(thale cress) hypothetical protein (At5g27820) in Arabidopsis thaliana

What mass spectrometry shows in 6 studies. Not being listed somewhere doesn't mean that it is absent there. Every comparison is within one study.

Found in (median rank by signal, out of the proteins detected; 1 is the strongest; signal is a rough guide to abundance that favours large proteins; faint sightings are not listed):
• root [#2100 of 7800 (2 studies, 1700 to 2400)]
• whole plant [#2900 of 7700 (2 studies, 2400 to 3400)]

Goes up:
• carbon starvation vs control with carbon [Arabidopsis thaliana Col-0 plants]: 1.6-fold (n=4)
• nitrogen starvation vs control with nitrogen [Arabidopsis thaliana Col-0 plants]: 1.8-fold (n=4)
• carbon starvation vs control with carbon, in atg5 knockout [Arabidopsis thaliana plants]: 1.8-fold (n=4)
• carbon starvation vs control with carbon, in atg7 knockout [Arabidopsis thaliana plants]: 1.8-fold (n=4)

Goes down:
• Cvi-0 vs Col-0, imbibed seeds, monosomal fraction [seeds of Arabidopsis thaliana accession Cvi-0 vs seeds of Arabidopsis thaliana accession Col-0]: 6.3-fold (n=3)

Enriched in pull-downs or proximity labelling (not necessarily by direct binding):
• TurboID-ROP6 pull-down vs TurboID-YFP alone, both mock-treated [streptavidin pull-downs from 7-day-old Arabidopsis thaliana seedlings expressing TurboID-Venus-ROP6 vs streptavidin pull-downs from 7-day-old Arabidopsis thaliana seedlings expressing TurboID-YFP]: quantified only in ROP6 mock (n=3)